## Nuclear receptor corepressor 2 (CELE_T16G12.3), Caenorhabditis elegans

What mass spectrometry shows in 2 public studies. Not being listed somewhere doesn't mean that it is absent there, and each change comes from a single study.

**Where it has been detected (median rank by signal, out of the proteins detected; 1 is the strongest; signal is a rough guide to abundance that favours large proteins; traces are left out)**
  whole worm: rank 500 of 1400 (1 study)

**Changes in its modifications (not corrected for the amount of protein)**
  S68 phosphorylation (Q22532): whole bodies of Caenorhabditis elegans worm populations | smg-1 thoc-5 double mutant vs thoc-5 single mutant | 340x higher (n=3)
  T177 phosphorylation (Q22532): whole bodies of Caenorhabditis elegans worm populations | smg-1 thoc-5 double mutant vs thoc-5 single mutant | 20x higher (n=3)